MSMEG_4474, acyl-CoA oxidase, Mycolicibacterium smegmatis

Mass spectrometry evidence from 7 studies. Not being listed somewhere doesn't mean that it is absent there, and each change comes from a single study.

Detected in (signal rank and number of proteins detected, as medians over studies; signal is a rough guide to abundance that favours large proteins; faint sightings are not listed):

* cultured cells [rank 440 of 3200 (6 studies, 240 to 690)]

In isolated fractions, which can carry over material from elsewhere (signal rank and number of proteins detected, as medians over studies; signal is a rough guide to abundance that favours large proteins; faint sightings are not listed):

* cultured cells, soluble fraction [rank 120 of 1600 (1 study)]
* cultured cells, ribosomes [rank 570 of 3100 (1 study)]